Title: Acyltransferase 3 domain-containing protein (CELE_ZK899.2), Caenorhabditis elegans

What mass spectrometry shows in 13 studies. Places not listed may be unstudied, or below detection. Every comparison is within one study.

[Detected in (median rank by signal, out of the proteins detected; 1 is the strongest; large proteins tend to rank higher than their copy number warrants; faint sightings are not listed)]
intestine | #1100 of 2100 (1 study)
whole organism | #1900 of 5100 (3 studies, 1800 to 2000)
adult worm | #1200 of 1900 (1 study)
whole body | #2200 of 5100 (3 studies, 2000 to 2200)
dauer larva | #1900 of 3100 (1 study)
larva | #2300 of 3300 (1 study)
whole animal | #3600 of 5500 (2 studies, 3200 to 4100)

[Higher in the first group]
single whole adult Caenorhabditis elegans worms | adult day 10 vs adult day 1 | 1.7x (n=10)
single whole adult Caenorhabditis elegans worms | adult day 5 vs adult day 1 | 2x (n=11)
insoluble protein aggregates from Caenorhabditis elegans | day 6 vs day 0, wild type | 2.7x (n=3)
whole adult C. elegans worms | daf-2(e1370) vs wild type, both at day 15 of adulthood | 2.7x (n=4)

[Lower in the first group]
whole adult C. elegans worms | day 15 vs day 1 of adulthood, wild type | 2x (n=4)
whole adult Caenorhabditis elegans worms fed E. coli HT115 | ncl-1 RNAi vs control RNAi at adult day 12 | 1.6x (n=5)

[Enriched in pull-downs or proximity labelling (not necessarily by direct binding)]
streptavidin pull-downs of biotinylated proteins from whole L4/young adult Caenorhabditis elegans MP3 strain | SUTU-7::TurboID pull-down vs SEC-61.B TurboID control | 2.2x (n=3)
streptavidin pull-downs of biotinylated proteins from whole L4/young adult Caenorhabditis elegans MP3 strain | SUTU-7::TurboID pull-down in maco-1 mutant vs SEC-61.B TurboID control | 2.5x (n=3)

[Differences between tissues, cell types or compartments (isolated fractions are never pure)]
Caenorhabditis elegans | gonad vs intestine, single-worm tissue | quantified only in intestine, 1 worm (n=6)
Caenorhabditis elegans | gonad vs intestine, tissue pooled from five worms | quantified only in intestine, 5 worms (n=4)
Caenorhabditis elegans | gonad vs intestine | quantified only in intestine (n=3)